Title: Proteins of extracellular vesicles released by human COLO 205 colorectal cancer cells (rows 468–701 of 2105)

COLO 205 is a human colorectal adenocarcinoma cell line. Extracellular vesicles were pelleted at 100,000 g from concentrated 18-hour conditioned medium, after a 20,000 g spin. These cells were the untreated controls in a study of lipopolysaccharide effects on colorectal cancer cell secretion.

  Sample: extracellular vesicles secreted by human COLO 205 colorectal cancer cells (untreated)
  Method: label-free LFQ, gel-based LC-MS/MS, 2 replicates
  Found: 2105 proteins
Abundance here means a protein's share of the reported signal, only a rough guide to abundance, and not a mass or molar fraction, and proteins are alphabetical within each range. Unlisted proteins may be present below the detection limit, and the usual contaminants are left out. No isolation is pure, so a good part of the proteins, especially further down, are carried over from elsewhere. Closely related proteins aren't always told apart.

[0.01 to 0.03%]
ABCC1 (Multidrug resistance-associated protein 1) [P33527]; ABCF1 (ATP-binding cassette sub-family F member 1) [Q8NE71]; ADGRE5 (Adhesion G protein-coupled receptor E5) [P48960]; ADH1C/ADH1A/ADH1B (Alcohol dehydrogenase 1C) [P00326]; ADRA2A (Alpha-2A adrenergic receptor) [P08913]; AIMP1 (Aminoacyl tRNA synthase complex-interacting multifunctional protein 1) [Q12904]; AKR1A1 (Aldo-keto reductase family 1 member A1) [P14550]; AKR1C3 (Aldo-keto reductase family 1 member C3) [P42330]; ALDH1L1/ALDH1L2 (Cytosolic 10-formyltetrahydrofolate dehydrogenase) [O75891]; AP2A2 (AP-2 complex subunit alpha-2) [O94973]; ARHGDIA (Rho GDP-dissociation inhibitor 1) [P52565]; ARRDC1 (Arrestin domain-containing protein 1) [Q8N5I2].
ATP1B3 (Sodium/potassium-transporting ATPase subunit beta-3) [P54709]; ATP6V1A (V-type proton ATPase catalytic subunit A) [P38606]; BAG5 (BAG family molecular chaperone regulator 5) [Q9UL15]; BAIAP2 (BAR/IMD domain-containing adapter protein 2) [Q9UQB8]; BMP4 (Bone morphogenetic protein 4) [P12644]; BUB3 (Mitotic checkpoint protein BUB3) [O43684]; CAB39 (Calcium-binding protein 39) [Q9Y376]; CAMK2D (Calcium/calmodulin-dependent protein kinase type II subunit delta) [Q13557]; CAPN5 (Calpain-5) [O15484]; CAPZA2 (F-actin-capping protein subunit alpha-2) [P47755]; CASK (Peripheral plasma membrane protein CASK) [O14936]; CCDC50 (Coiled-coil domain-containing protein 50) [Q8IVM0].
CD2AP (CD2-associated protein) [Q9Y5K6]; CD46 (Membrane cofactor protein) [P15529]; CDCP1 (CUB domain-containing protein 1) [Q9H5V8]; CFH/CFHR1 (Complement factor H) [P08603]; CHID1 (Chitinase domain-containing protein 1) [Q9BWS9]; CHMP1A (Charged multivesicular body protein 1a) [Q9HD42]; CHMP2B (Charged multivesicular body protein 2b) [Q9UQN3]; CLTA (Clathrin light chain A) [P09496]; COPG1 (Coatomer subunit gamma-1) [Q9Y678]; CORO1B (Coronin-1B) [Q9BR76]; CRYZ (Quinone oxidoreductase) [Q08257]; CTSC (Dipeptidyl peptidase 1) [P53634].
CTTN (Src substrate cortactin) [Q14247]; DAG1 (Dystroglycan 1) [Q14118]; DDB1 (DNA damage-binding protein 1) [Q16531]; DDR1/DDR2 (Epithelial discoidin domain-containing receptor 1) [Q08345]; DDX1 (ATP-dependent RNA helicase DDX1) [Q92499]; DDX3X/DDX3Y/DDX4 (ATP-dependent RNA helicase DDX3X) [O00571]; DKC1 (H/ACA ribonucleoprotein complex subunit DKC1) [O60832]; DLG1 (Disks large homolog 1) [Q12959]; DNAJC3 (DnaJ homolog subfamily C member 3) [Q13217]; DNAJC7 (DnaJ homolog subfamily C member 7) [Q99615]; DNM2 (Dynamin-2) [P50570]; DPEP1 (Dipeptidase 1) [P16444].
DPP3 (Dipeptidyl peptidase 3) [Q9NY33]; DSG2 (Desmoglein-2) [Q14126]; EFTUD2 (116 kDa U5 small nuclear ribonucleoprotein component) [Q15029]; EGFR (Epidermal growth factor receptor) [P00533]; EIF2S1 (Eukaryotic translation initiation factor 2 subunit 1) [P05198]; EIF3I (Eukaryotic translation initiation factor 3 subunit I) [Q13347]; EIF3L (Eukaryotic translation initiation factor 3 subunit L) [Q9Y262]; EIF5A/EIF5AL1/EIF5A2 (Eukaryotic translation initiation factor 5A-1) [P63241]; ELAVL1/ELAVL2/ELAVL4 (ELAV-like protein 1) [Q15717]; EML4 (Echinoderm microtubule-associated protein-like 4) [Q9HC35]; EPB41L2 (Band 4.1-like protein 2) [O43491]; EPS8L1 (Epidermal growth factor receptor kinase substrate 8-like protein 1) [Q8TE68].
EPS8L2 (Epidermal growth factor receptor kinase substrate 8-like protein 2) [Q9H6S3]; ERP44 (Endoplasmic reticulum resident protein 44) [Q9BS26]; ESD (S-formylglutathione hydrolase) [P10768]; FAM3C (Protein FAM3C) [Q92520]; FARP1 (FERM, ARHGEF and pleckstrin domain-containing protein 1) [Q9Y4F1]; FARSB (Phenylalanine--tRNA ligase beta subunit) [Q9NSD9]; FBL (rRNA 2'-O-methyltransferase fibrillarin) [P22087]; FDPS (Farnesyl pyrophosphate synthase) [P14324]; FEN1 (Flap endonuclease 1) [P39748]; FKBP4 (Peptidyl-prolyl cis-trans isomerase FKBP4) [Q02790]; FTH1 (Ferritin heavy chain) [P02794]; FUBP1 (Far upstream element-binding protein 1) [Q96AE4].
GART (Trifunctional purine biosynthetic protein adenosine-3) [P22102]; GDF15 (Growth/differentiation factor 15) [Q99988]; GPRC5A (Retinoic acid-induced protein 3) [Q8NFJ5]; GSPT1/GSPT2 (Eukaryotic peptide chain release factor GTP-binding subunit ERF3A) [P15170]; HMGA1 (High mobility group protein HMG-I/HMG-Y) [P17096]; HNRNPA0 (Heterogeneous nuclear ribonucleoprotein A0) [Q13151]; HNRNPAB (Heterogeneous nuclear ribonucleoprotein A/B) [Q99729]; HNRNPUL2 (Heterogeneous nuclear ribonucleoprotein U-like protein 2) [Q1KMD3]; HSPE1 (10 kDa heat shock protein, mitochondrial) [P61604]; ICAM1 (Intercellular adhesion molecule 1) [P05362]; IGF1R (Insulin-like growth factor 1 receptor) [P08069]; IGFBP6 (Insulin-like growth factor-binding protein 6) [P24592].
IMPDH2 (Inosine-5'-monophosphate dehydrogenase 2) [P12268]; IPO7 (Importin-7) [O95373]; ITCH (E3 ubiquitin-protein ligase Itchy homolog) [Q96J02]; KARS1 (Lysine--tRNA ligase) [Q15046]; KHDRBS1/KHDRBS2 (KH domain-containing, RNA-binding, signal transduction-associated protein 1) [Q07666]; KHSRP (Far upstream element-binding protein 2) [Q92945]; KIF23 (Kinesin-like protein KIF23) [Q02241]; LAMA3 (Laminin subunit alpha-3) [Q16787]; LAP3 (Cytosol aminopeptidase) [P28838]; LTA4H (Leukotriene A-4 hydrolase) [P09960]; LY75 (Lymphocyte antigen 75) [O60449]; M6PR (Cation-dependent mannose-6-phosphate receptor) [P20645].
MAL2 (Protein MAL2) [Q969L2]; MARK2 (Serine/threonine-protein kinase MARK2) [Q7KZI7]; MARS1 (Methionine--tRNA ligase, cytoplasmic) [P56192]; MATR3 (Matrin-3) [P43243]; MCM2 (DNA replication licensing factor MCM2) [P49736]; MCM4 (DNA replication licensing factor MCM4) [P33991]; MCM5 (DNA replication licensing factor MCM5) [P33992]; MCM6 (DNA replication licensing factor MCM6) [Q14566]; MDH2 (Malate dehydrogenase, mitochondrial) [P40926]; MDK (Midkine) [P21741]; MIF (Macrophage migration inhibitory factor) [P14174]; MTAP (S-methyl-5'-thioadenosine phosphorylase) [Q13126].
MVB12A (Multivesicular body subunit 12A) [Q96EY5]; MYADM (Myeloid-associated differentiation marker) [Q96S97]; NAA15/NAA16 (N-alpha-acetyltransferase 15, NatA auxiliary subunit) [Q9BXJ9]; NAMPT (Nicotinamide phosphoribosyltransferase) [P43490]; NANS (N-acetylneuraminate-9-phosphate synthase) [Q9NR45]; NAP1L4 (Nucleosome assembly protein 1-like 4) [Q99733]; NARS1 (Asparagine--tRNA ligase, cytoplasmic) [O43776]; NDRG1 (Protein NDRG1) [Q92597]; NECTIN2 (Nectin-2) [Q92692]; NEU1 (Sialidase-1) [Q99519]; NPC2 (NPC intracellular cholesterol transporter 2) [P61916]; NPTN (Neuroplastin) [Q9Y639].
NSUN2 (RNA cytosine C(5)-methyltransferase NSUN2) [Q08J23]; OLA1 (Obg-like ATPase 1) [Q9NTK5]; OTUB1 (Ubiquitin thioesterase OTUB1) [Q96FW1]; P4HB (Protein disulfide-isomerase) [P07237]; PACSIN2 (Protein kinase C and casein kinase substrate in neurons protein 2) [Q9UNF0]; PAFAH1B1 (Platelet-activating factor acetylhydrolase IB subunit beta) [P43034]; PCDH1 (Protocadherin-1) [Q08174]; PCNA (Proliferating cell nuclear antigen) [P12004]; PDIA4 (Protein disulfide-isomerase A4) [P13667]; PDIA6 (Protein disulfide-isomerase A6) [Q15084]; PDS5B (Sister chromatid cohesion protein PDS5 homolog B) [Q9NTI5]; PEBP1 (Phosphatidylethanolamine-binding protein 1) [P30086].
PKP2 (Plakophilin-2) [Q99959]; PKP4/CTNND2 (Plakophilin-4) [Q99569]; PLAUR (Urokinase plasminogen activator surface receptor) [Q03405]; PLCB3 (1-phosphatidylinositol 4,5-bisphosphate phosphodiesterase beta-3) [Q01970]; PLS1 (Plastin-1) [Q14651]; PLS3 (Plastin-3) [P13797]; PPIB (Peptidyl-prolyl cis-trans isomerase B) [P23284]; PPP1CB (Serine/threonine-protein phosphatase PP1-beta catalytic subunit) [P62140]; PRKAR2A/PRKAR2B (cAMP-dependent protein kinase type II-alpha regulatory subunit) [P13861]; PROCR (Endothelial protein C receptor) [Q9UNN8]; PROM2 (Prominin-2) [Q8N271]; PRPF19 (Pre-mRNA-processing factor 19) [Q9UMS4].
PRSS22 (Brain-specific serine protease 4) [Q9GZN4]; PSMA5 (Proteasome subunit alpha type-5) [P28066]; PSMC1 (26S proteasome regulatory subunit 4) [P62191]; PSMC4 (26S proteasome regulatory subunit 6B) [P43686]; PSMC5 (26S proteasome regulatory subunit 8) [P62195]; PSMD1 (26S proteasome non-ATPase regulatory subunit 1) [Q99460]; PSMD12 (26S proteasome non-ATPase regulatory subunit 12) [O00232]; PSMD13 (26S proteasome non-ATPase regulatory subunit 13) [Q9UNM6]; PSMD3 (26S proteasome non-ATPase regulatory subunit 3) [O43242]; PSMD7 (26S proteasome non-ATPase regulatory subunit 7) [P51665]; PTBP1 (Polypyrimidine tract-binding protein 1) [P26599]; PTPRA (Receptor-type tyrosine-protein phosphatase alpha) [P18433].
QARS1 (Glutamine--tRNA ligase) [P47897]; QPCT (Glutaminyl-peptide cyclotransferase) [Q16769]; RAB5C (Ras-related protein Rab-5C) [P51148]; RALA (Ras-related protein Ral-A) [P11233]; RALB (Ras-related protein Ral-B) [P11234]; RANBP1 (Ran-specific GTPase-activating protein) [P43487]; RBBP7 (Histone-binding protein RBBP7) [Q16576]; RCC1 (Regulator of chromosome condensation) [P18754]; RDX (Radixin) [P35241]; RHOA (Transforming protein RhoA) [P61586]; RNF213 (E3 ubiquitin-protein ligase RNF213) [Q63HN8]; RNH1 (Ribonuclease inhibitor) [P13489].
RNPEP (Aminopeptidase B) [Q9H4A4]; ROCK2 (Rho-associated protein kinase 2) [O75116]; RPL15 (Large ribosomal subunit protein eL15) [P61313]; RPL17 (Large ribosomal subunit protein uL22) [P18621]; RPL18 (Large ribosomal subunit protein eL18) [Q07020]; RPL19 (Large ribosomal subunit protein eL19) [P84098]; RPL23A (Large ribosomal subunit protein uL23) [P62750]; RPLP2/RPLP1 (Large ribosomal subunit protein P2) [P05387]; RPS12 (Small ribosomal subunit protein eS12) [P25398]; RPS14 (Small ribosomal subunit protein uS11) [P62263]; RPS25 (Small ribosomal subunit protein eS25) [P62851]; RPS9 (Small ribosomal subunit protein uS4) [P46781].
RRBP1 (Ribosome-binding protein 1) [Q9P2E9]; RSL1D1 (Ribosomal L1 domain-containing protein 1) [O76021]; RTCB (RNA-splicing ligase RtcB homolog) [Q9Y3I0]; RTN4 (Reticulon-4) [Q9NQC3]; S100A16 (Protein S100-A16) [Q96FQ6]; SAE1 (SUMO-activating enzyme subunit 1) [Q9UBE0]; SCARB2 (Lysosome membrane protein 2) [Q14108]; SEMA3A (Semaphorin-3A) [Q14563]; SEMA3C (Semaphorin-3C) [Q99985]; SEPTIN11 (Septin-11) [Q9NVA2]; SERPINA5 (Plasma serine protease inhibitor) [P05154]; SERPINB1/SERPINI2 (Leukocyte elastase inhibitor) [P30740].
SET (Protein SET) [Q01105]; SFN (14-3-3 protein sigma) [P31947]; SLC38A2 (Sodium-coupled neutral amino acid symporter 2) [Q96QD8]; SLC39A10 (Zinc transporter ZIP10) [Q9ULF5]; SMC3 (Structural maintenance of chromosomes protein 3) [Q9UQE7]; SMPDL3B (Acid sphingomyelinase-like phosphodiesterase 3b) [Q92485]; SNRPD3 (Small nuclear ribonucleoprotein Sm D3) [P62318]; SORL1 (Sortilin-related receptor) [Q92673]; SPINT2 (Kunitz-type protease inhibitor 2) [O43291]; SSBP1 (Single-stranded DNA-binding protein, mitochondrial) [Q04837]; STK24 (Serine/threonine-protein kinase 24) [Q9Y6E0]; STXBP3 (Syntaxin-binding protein 3) [O00186].
SUPT16H (FACT complex subunit SPT16) [Q9Y5B9]; SYPL1 (Synaptophysin-like protein 1) [Q16563]; TAF15 (TATA-binding protein-associated factor 2N) [Q92804]; TAGLN2/TAGLN3 (Transgelin-2) [P37802]; TFPI (Tissue factor pathway inhibitor) [P10646]; TGM2/TGM5 (Protein-glutamine gamma-glutamyltransferase 2) [P21980]; THSD4 (Thrombospondin type-1 domain-containing protein 4) [Q6ZMP0]; TIMP1 (Metalloproteinase inhibitor 1) [P01033]; TJP2 (Tight junction protein 2) [Q9UDY2]; TNIK (TRAF2 and NCK-interacting protein kinase) [Q9UKE5]; TNPO1 (Transportin-1) [Q92973]; TOLLIP (Toll-interacting protein) [Q9H0E2].
TOM1L1 (TOM1-like protein 1) [O75674]; TSKU (Tsukushi) [Q8WUA8]; TSPAN1 (Tetraspanin-1) [O60635]; TSPAN3 (Tetraspanin-3) [O60637]; TSPAN6 (Tetraspanin-6) [O43657]; TTYH3 (Protein tweety homolog 3) [Q9C0H2]; U2AF1/U2AF1L4 (Splicing factor U2AF 35 kDa subunit) [Q01081]; UBA2 (SUMO-activating enzyme subunit 2) [Q9UBT2]; UGP2 (UTP--glucose-1-phosphate uridylyltransferase) [Q16851]; USP14 (Ubiquitin carboxyl-terminal hydrolase 14) [P54578]; USP5 (Ubiquitin carboxyl-terminal hydrolase 5) [P45974]; USP9X (Ubiquitin carboxyl-terminal hydrolase 9X) [Q93008].
VAT1 (Synaptic vesicle membrane protein VAT-1 homolog) [Q99536]; VWA2 (von Willebrand factor A domain-containing protein 2) [Q5GFL6]; WARS1 (Tryptophan--tRNA ligase, cytoplasmic) [P23381]; XPO1 (Exportin-1) [O14980]; YARS1 (Tyrosine--tRNA ligase, cytoplasmic) [P54577]; YWHAH (14-3-3 protein eta) [Q04917].